MT-CO1 (Cytochrome c oxidase subunit 1) in Bos taurus

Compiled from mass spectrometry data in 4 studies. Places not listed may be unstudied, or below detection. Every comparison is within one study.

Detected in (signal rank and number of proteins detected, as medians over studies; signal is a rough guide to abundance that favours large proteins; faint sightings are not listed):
- sperm [#940 of 2000 (2 studies, 380 to 1500)]
- kidney [#1700 of 5200 (1 study)]

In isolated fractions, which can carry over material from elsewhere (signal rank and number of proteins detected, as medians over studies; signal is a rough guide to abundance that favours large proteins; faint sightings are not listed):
- heart, mitochondria [#300 of 3500 (1 study)]